## Proximity labelling of FRIENDLY (FMT) versus YFP in Arabidopsis thaliana seedlings

FRIENDLY (FMT) is a cytosolic Arabidopsis protein that binds mRNAs encoding organellar, mostly mitochondrial, proteins and affects where they are translated. Eight-day-old seedlings grown in liquid culture, expressing FMT or the neutral control YFP fused to the TurboID biotin ligase, were given biotin for six hours. Biotinylated proteins were then captured on streptavidin. Proteins enriched with the FMT fusion over the YFP fusion are candidates for sitting near FMT in the cell.

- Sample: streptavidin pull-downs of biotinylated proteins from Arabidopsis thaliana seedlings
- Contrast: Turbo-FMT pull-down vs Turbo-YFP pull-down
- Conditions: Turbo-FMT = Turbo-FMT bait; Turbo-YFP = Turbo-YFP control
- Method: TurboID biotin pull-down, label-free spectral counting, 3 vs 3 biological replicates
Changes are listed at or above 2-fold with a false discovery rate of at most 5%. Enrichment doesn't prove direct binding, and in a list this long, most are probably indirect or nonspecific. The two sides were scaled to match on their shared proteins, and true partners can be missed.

Of 2171 proteins compared, 170 were enriched.

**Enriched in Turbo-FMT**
FMT (Clustered mitochondria protein): 61x, 3/3 agree, q=1e-06; CPN60B2 (Chaperonin 60 subunit beta 2, chloroplastic): 53x, 3/3 agree, q=0.0003; ACO3 (Aconitate hydratase 3, mitochondrial): 46x, 3/3 agree, q=0.0007; NAD-ME2 (NAD-dependent malic enzyme 2, mitochondrial): 41x, 3/3 agree, q=0.0003; ALDH2B4 (Aldehyde dehydrogenase family 2 member B4, mitochondrial): 37x, 3/3 agree, q=0.0005; HSP70-10 (Heat shock 70 kDa protein 10, mitochondrial): 33x, 3/3 agree, q=0.002; At3g55410 (2-oxoglutarate dehydrogenase, E1 c...): 28x, 3/3 agree, q=4e-05; ABCD1 (ABC transporter D family member 1): 28x, 3/3 agree, q=0.001; SHM1 (Serine hydroxymethyltransferase 1, mitochondrial): 25x, 3/3 agree, q=0.0007; At3g13930 (Dihydrolipoyllysine-residue acetyltransferase component 2 of pyruvate dehydrogenase complex, mitochondrial): 24x, 3/3 agree, q=0.0006; NAD-ME1 (NAD-dependent malic enzyme 1, mitochondrial): 23x, 3/3 agree, q=0.0006; FDH1 (Formate dehydrogenase, chloroplastic/mitochondrial): 20x, 3/3 agree, q=0.007; MPPbeta (Probable mitochondrial-processing peptidase subunit beta, mitochondrial): 19x, 3/3 agree, q=5e-05; PREP1 (Presequence protease 1, chloroplastic/mitochondrial): 19x, 3/3 agree, q=0.0006; IIL1 (3-isopropylmalate dehydratase large subunit, chloroplastic): 17x, 3/3 agree, q=0.0001; ICL (Isocitrate lyase): 16x, 3/3 agree, q=0.004; PSAT1 (Phosphoserine aminotransferase 1, chloroplastic): 16x, 3/3 agree, q=0.0008; GLU2/GLU1 (Ferredoxin-dependent glutamate synthase 2, chloroplastic): 16x, 3/3 agree, q=0.0009; FUM1 (Fumarate hydratase 1, mitochondrial): 15x, 3/3 agree, q=0.003; RACK1B/RACK1C (Small ribosomal subunit protein RACK1y): 15x, 3/3 agree, q=0.03; At1g54220/At3g13930 (Dihydrolipoyllysine-residue acetyltransferase component 3 of pyruvate dehydrogenase complex, mitochondrial): 14x, 3/3 agree, q=0.004; At2g45300 (3-phosphoshikimate 1-carboxyvinyltransferase, chloroplastic): 14x, 3/3 agree, q=0.006.
PSBS (Photosystem II 22 kDa protein, chloroplastic): 14x, 3/3 agree, q=0.004; PHS1 (Alpha-glucan phosphorylase 1): 13x, 3/3 agree, q=0.0003; IGPS (Indole-3-glycerol phosphate synthase, chloroplastic): 13x, 3/3 agree, q=0.006; MPPalpha1 (Probable mitochondrial-processing peptidase subunit alpha-1, mitochondrial): 12x, 3/3 agree, q=0.0002; At3g12080 (GTP-binding family protein, Symbol...): 12x, 3/3 agree, q=0.008; At2g20420 (Succinate--CoA ligase [ADP-forming] subunit beta, mitochondrial): 11x, 3/3 agree, q=0.009; GWD1 (Alpha-glucan water dikinase 1, chloroplastic): 11x, 3/3 agree, q=0.01; RH3 (DEAD-box ATP-dependent RNA helicase 3, chloroplastic): 10x, 3/3 agree, q=0.005; TSB1 (Tryptophan synthase beta chain 1, chloroplastic): 9.6x, 3/3 agree, q=0.04; At4g17270/At5g47540 (Putative MO25-like protein At4g17270): 9.1x, 3/3 agree, q=0.02; SDH2-1/SDH2-2 (Succinate dehydrogenase [ubiquinone] iron-sulfur subunit 1, mitochondrial): 9.1x, 3/3 agree, q=0.001; S-ACP-DES5 (Stearoyl-[acyl-carrier-protein] 9-desaturase 5, chloroplastic): 9x, 3/3 agree, q=0.02; At1g53240/At3g15020 (Malate dehydrogenase 1, mitochondrial): 8.8x, 3/3 agree, q=0.02; At1g74260 (Probable phosphoribosylformylglycinamidine synthase, chloroplastic/mitochondrial): 8.6x, 3/3 agree, q=0.01; HSP70-9 (Heat shock 70 kDa protein 9, mitochondrial): 8.4x, 3/3 agree, q=0.0007; APL3 (Glucose-1-phosphate adenylyltransferase large subunit 3, chloroplastic): 8x, 3/3 agree, q=0.03; MDAR5 (Monodehydroascorbate reductase, chloroplastic/mitochondrial): 7.6x, 3/3 agree, q=0.003; HSP70-6 (Heat shock 70 kDa protein 6, chloroplastic): 7.2x, 3/3 agree, q=0.01; SDH1-1 (Succinate dehydrogenase [ubiquinone] flavoprotein subunit 1, mitochondrial): 7.2x, 3/3 agree, q=0.0007; ALAAT1 (Alanine aminotransferase 1, mitochondrial): 6.9x, 3/3 agree, q=0.04; HSP90-6 (Heat shock protein 90-6, mitochondrial): 6.8x, 3/3 agree, q=0.005; PGI1 (Glucose-6-phosphate isomerase 1, chloroplastic): 6.8x, 3/3 agree, q=0.01.
GLT1 (Glutamate synthase 1 [NADH], chloroplastic): 6.7x, 3/3 agree, q=0.04; AT3G15690.2 (Single hybrid motif superfamily pr...): 6.7x, 3/3 agree, q=0.007; At4g23680 (Polyketide cyclase/dehydrase and l...): 6.6x, 3/3 agree, q=0.04; DXS (1-deoxy-D-xylulose-5-phosphate synthase, chloroplastic): 6.4x, 3/3 agree, q=0.03; At3g49470 (Nascent polypeptide-associated complex subunit alpha-like protein 2): 6.3x, 3/3 agree, q=0.05; DMT1 (DNA (cytosine-5)-methyltransferase 1): 6.3x, 3/3 agree, q=0.05; CSY4 (Citrate synthase 4, mitochondrial): 6.3x, 3/3 agree, q=0.01; FTSZ2-1 (Cell division protein FtsZ homolog 2-1, chloroplastic): 6.2x, 3/3 agree, q=0.05; S-ACP-DES6 (Stearoyl-[acyl-carrier-protein] 9-desaturase 6, chloroplastic): 5.6x, 3/3 agree, q=0.0007; At5g06110 (DnaJ domain): 5.6x, 3/3 agree, q=0.01; CLPC1 (Chaperone protein ClpC1, chloroplastic): 5.5x, 3/3 agree, q=0.04; RPL6 (Large ribosomal subunit protein uL6c): 5.4x, 3/3 agree, q=0.008; STR1 (Thiosulfate/3-mercaptopyruvate sulfurtransferase 1, mitochondrial): 5.3x, 3/3 agree, q=0.01; AHA1 (ATPase 1, plasma membrane-type): 5.1x, 3/3 agree, q=0.006; CARB (Carbamoyl phosphate synthase arginine-specific large chain, chloroplastic): 5.1x, 3/3 agree, q=0.009; RH53 (DEAD-box ATP-dependent RNA helicase 53, mitochondrial): 4.8x, 3/3 agree, q=0.03; CAC3 (Acetyl-coenzyme A carboxylase carboxyl transferase subunit alpha, chloroplastic): 4.7x, 3/3 agree, q=0.05; HSP90-5 (Heat shock protein 90-5, chloroplastic): 4.7x, 3/3 agree, q=0.01; CYP74A (Allene oxide synthase, chloroplastic): 4.6x, 3/3 agree, q=0.02; TIC110 (Protein TIC110, chloroplastic): 4.5x, 3/3 agree, q=0.02; rps4 (Small ribosomal subunit protein uS4c): 4.3x, 3/3 agree, q=0.03; MCCB (Methylcrotonoyl-CoA carboxylase beta chain, mitochondrial): 4x, 3/3 agree, q=0.0007.
AT4G00800.1 (transducin family protein / WD-40 ...): 4x, 3/3 agree, q=0.01; DRP2B (Dynamin-2B): 4x, 3/3 agree, q=0.005; BTF3 (Basic transcription factor 3): 3.9x, 3/3 agree, q=0.001; TKL-1 (Transketolase-1, chloroplastic): 3.8x, 3/3 agree, q=0.003; MAM1 (Methylthioalkylmalate synthase 1, chloroplastic): 3.8x, 3/3 agree, q=0.02; SOK3 (Protein SOSEKI 3): 3.8x, 3/3 agree, q=0.03; PDH2 (Pyruvate dehydrogenase E1 component subunit beta-1, mitochondrial): 3.7x, 3/3 agree, q=0.02; ACC1 (Acetyl-CoA carboxylase 1): 3.7x, 3/3 agree, q=0.0007; MCCA (Methylcrotonoyl-CoA carboxylase subunit alpha, mitochondrial): 3.7x, 3/3 agree, q=0.001; RBCS-3B/RBCS-2B/RBCS-1B (Ribulose bisphosphate carboxylase small subunit 3B, chloroplastic): 3.6x, 3/3 agree, q=0.05; IAR4 (Pyruvate dehydrogenase E1 component subunit alpha-2, mitochondrial): 3.6x, 3/3 agree, q=0.01; GDCST (Aminomethyltransferase, mitochondrial): 3.6x, 3/3 agree, q=0.02; RPN2 (Dolichyl-diphosphooligosaccharide--protein glycosyltransferase subunit 2): 3.4x, 3/3 agree, q=0.04; CAC2 (Biotin carboxylase, chloroplastic): 3.4x, 3/3 agree, q=0.002; VTE3 (2-methyl-6-phytyl-1,4-hydroquinone methyltransferase, chloroplastic): 3.4x, 3/3 agree, q=0.05; AKR2A (Ankyrin repeat domain-containing protein 2A): 3.3x, 3/3 agree, q=0.008; At1g52670 (Single hybrid motif superfamily pr...): 3.3x, 3/3 agree, q=0.003; FBA2 (Fructose-bisphosphate aldolase 2, chloroplastic): 3.3x, 3/3 agree, q=0.01; At5g08670/At5g08680/At5g08690 (ATP synthase subunit beta-1, mitochondrial): 3.2x, 3/3 agree, q=0.0009; GSTU20 (Glutathione S-transferase U20): 3x, 3/3 agree, q=0.05; RPL7C (Large ribosomal subunit protein uL30x): 3x, 3/3 agree, q=0.04; YAK1 (Dual specificity protein kinase YAK1 homolog): 3x, 3/3 agree, q=0.03.
CIPK24 (CBL-interacting serine/threonine-protein kinase 24): 2.9x, 3/3 agree, q=0.03; At1g73230 (Nascent polypeptide-associated complex subunit beta): 2.9x, 3/3 agree, q=0.003; RPL11A (Large ribosomal subunit protein uL5z): 2.9x, 3/3 agree, q=0.03; CHLP (Geranylgeranyl diphosphate reductase, chloroplastic): 2.9x, 3/3 agree, q=0.02; BCCP1 (Biotin carboxyl carrier protein of acetyl-CoA carboxylase 1, chloroplastic): 2.8x, 3/3 agree, q=0.004; LOX2 (Lipoxygenase 2, chloroplastic): 2.8x, 3/3 agree, q=0.02; At3g60660 (SKA complex subunit 1 homolog): 2.8x, 3/3 agree, q=0.03; CPN60A1 (Chaperonin 60 subunit alpha 1, chloroplastic): 2.7x, 3/3 agree, q=0.01; At3g56130 (biotin/lipoyl attachment domain-co...): 2.7x, 3/3 agree, q=0.006; DRP1E (Phragmoplastin DRP1E): 2.7x, 3/3 agree, q=0.006; At1g33040 (Nascent polypeptide-associated complex subunit alpha-like protein 5): 2.7x, 3/3 agree, q=0.01; At5g13850 (Nascent polypeptide-associated complex subunit alpha-like protein 3): 2.6x, 3/3 agree, q=0.01; REC3 (Protein REDUCED CHLOROPLAST COVERAGE 3): 2.6x, 3/3 agree, q=0.01; TUFA (Elongation factor Tu, chloroplastic): 2.5x, 3/3 agree, q=0.01; AKR2B (Ankyrin repeat domain-containing protein 2B): 2.5x, 3/3 agree, q=0.003; IMDH1 (3-isopropylmalate dehydrogenase 1, chloroplastic): 2.4x, 3/3 agree, q=0.009; ACO2 (1-aminocyclopropane-1-carboxylate oxidase 2): 2.4x, 3/3 agree, q=0.008; At3g12390 (Nascent polypeptide-associated complex subunit alpha-like protein 1): 2.4x, 3/3 agree, q=0.003; rbcL (Ribulose bisphosphate carboxylase large chain): 2.4x, 3/3 agree, q=0.03; CPEFG (Elongation factor G, chloroplastic): 2.3x, 3/3 agree, q=0.03; ATPC (ATP synthase subunit gamma, mitochondrial): 2.3x, 3/3 agree, q=0.03; VDAC2 (Mitochondrial outer membrane protein porin 2): 2.3x, 3/3 agree, q=0.04.
psbB (Photosystem II CP47 reaction center protein): 2.2x, 3/3 agree, q=0.03; RPL26A (Large ribosomal subunit protein uL24z): 2.2x, 3/3 agree, q=0.03; At4g10480 (Nascent polypeptide-associated complex subunit alpha-like protein 4): 2.2x, 3/3 agree, q=0.004; atpB (ATP synthase subunit beta, chloroplastic): 2.2x, 3/3 agree, q=0.04; At5g51180 (alpha/beta-Hydrolases superfamily ...): 2.1x, 3/3 agree, q=0.03.

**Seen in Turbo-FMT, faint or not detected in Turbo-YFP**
CPN60 (Chaperonin CPN60, mitochondrial): 3/3 replicates; At5g23890 (unknown protein): 3/3 replicates; EMB1467 (NADH dehydrogenase [ubiquinone] iron-sulfur protein 1, mitochondrial): 3/3 replicates; At5g65750 (2-oxoglutarate dehydrogenase, E1 c...): 3/3 replicates; GLDP1 (Glycine dehydrogenase (decarboxylating) 1, mitochondrial): 3/3 replicates; CYSC1 (Bifunctional L-3-cyanoalanine synthase/cysteine synthase C1, mitochondrial): 3/3 replicates; ALDH12A1 (Delta-1-pyrroline-5-carboxylate dehydrogenase 12A1, mitochondrial): 3/3 replicates; At5g55070 (Dihydrolipoyllysine-residue succinyltransferase component of 2-oxoglutarate dehydrogenase complex 1, mitochondrial): 3/3 replicates; DHAD (Dihydroxy-acid dehydratase, chloroplastic): 3/3 replicates; LTA3 (Dihydrolipoyllysine-residue acetyltransferase component 1 of pyruvate dehydrogenase complex, mitochondrial): 3/3 replicates; ARGAH2 (Arginase 2, chloroplastic/mitochondrial): 3/3 replicates; MIC60 (MICOS complex subunit MIC60, mitochondrial): 3/3 replicates; FTSH3 (ATP-dependent zinc metalloprotease FTSH 3, mitochondrial): 3/3 replicates; LPD2 (Dihydrolipoyl dehydrogenase 2, mitochondrial): 3/3 replicates; ALDH5F1 (Succinate-semialdehyde dehydrogenase, mitochondrial): 3/3 replicates; ACC2 (Acetyl-CoA carboxylase 2): 3/3 replicates; At3g19740 (P-loop containing nucleoside triph...): 3/3 replicates; SIR (Assimilatory sulfite reductase (ferredoxin), chloroplastic): 3/3 replicates; ASP5 (Aspartate aminotransferase, chloroplastic): 3/3 replicates; FTSH11 (ATP-dependent zinc metalloprotease FTSH 11, chloroplastic/mitochondrial): 3/3 replicates; FTSH4 (ATP-dependent zinc metalloprotease FTSH 4, mitochondrial): 3/3 replicates; PYD1 (Dihydropyrimidine dehydrogenase (NADP(+)), chloroplastic): 3/3 replicates; LPD1 (Dihydrolipoyl dehydrogenase 1, mitochondrial): 3/3 replicates; ASP1 (Aspartate aminotransferase, mitochondrial): 3/3 replicates; POP2 (Gamma-aminobutyrate transaminase POP2, mitochondrial): 3/3 replicates; At3g13860 (Chaperonin CPN60-like 2, mitochondrial): 3/3 replicates; IDH6 (Isocitrate dehydrogenase [NAD] catalytic subunit 6, mitochondrial): 3/3 replicates.
CGS1 (Cystathionine gamma-synthase 1, chloroplastic): 3/3 replicates; At1g50140 (P-loop containing nucleoside triph...): 3/3 replicates; At5g14590 (Isocitrate dehydrogenase [NADP], chloroplastic/mitochondrial): 3/3 replicates; COX5B-1 (Cytochrome c oxidase subunit 5b-1, mitochondrial): 3/3 replicates; At3g59780 (Rhodanese/Cell cycle control phosp...): 3/3 replicates; At5g08530 (NADH dehydrogenase [ubiquinone] flavoprotein 1, mitochondrial): 3/3 replicates; IPMS1 (2-isopropylmalate synthase 1, chloroplastic): 3/3 replicates; HISN4 (Imidazole glycerol phosphate synthase hisHF, chloroplastic): 3/3 replicates; EMB3004 (Bifunctional 3-dehydroquinate dehydratase/shikimate dehydrogenase, chloroplastic): 3/3 replicates; GLDP2 (Glycine dehydrogenase (decarboxylating) 2, mitochondrial): 3/3 replicates; At1g64880 (Ribosomal protein S5 family protein): 3/3 replicates; TS1 (Threonine synthase 1, chloroplastic): 3/3 replicates; rsgA (Small ribosomal subunit biogenesis GTPase RsgA 1, mitochondrial): 3/3 replicates; At2g35040 (AICARFT/IMPCHase bienzyme family p...): 3/3 replicates; AT3G24200.2 (FAD/NAD(P)-binding oxidoreductase ...): 3/3 replicates; PSBQ2 (Oxygen-evolving enhancer protein 3-2, chloroplastic): 3/3 replicates; CPN20 (20 kDa chaperonin, chloroplastic): 3/3 replicates; GLU1 (Ferredoxin-dependent glutamate synthase 1, chloroplastic/mitochondrial): 3/3 replicates; MAM3 (Methylthioalkylmalate synthase 3, chloroplastic): 3/3 replicates; AT5G08050.1 (Protein of unknown function (DUF1118)): 3/3 replicates; OASB (Cysteine synthase, chloroplastic/chromoplastic): 3/3 replicates; QS (Quinolinate synthase, chloroplastic): 3/3 replicates; NIR1 (Ferredoxin--nitrite reductase, chloroplastic): 3/3 replicates; BCAT3 (Branched-chain-amino-acid aminotransferase 3, chloroplastic): 3/3 replicates; AT5G38530.1 (tryptophan synthase beta type 2, S...): 3/3 replicates; QCR7-1 (Cytochrome b-c1 complex subunit 7-1, mitochondrial): 3/3 replicates; OASC (Cysteine synthase, mitochondrial): 3/3 replicates.
ISA1 (Isoamylase 1, chloroplastic): 3/3 replicates.

Mitochondrial matrix enzymes dominate the enriched proteins: aconitase, NAD-malic enzymes, the 2-oxoglutarate and pyruvate dehydrogenase complexes, glycine decarboxylase and the mitochondrial processing peptidase. This fits FMT being close to these proteins while they are still being made in the cytosol. Several chloroplast proteins and the ribosome-associated RACK1 are also enriched, and proximity labelling marks neighbours rather than stable binding partners.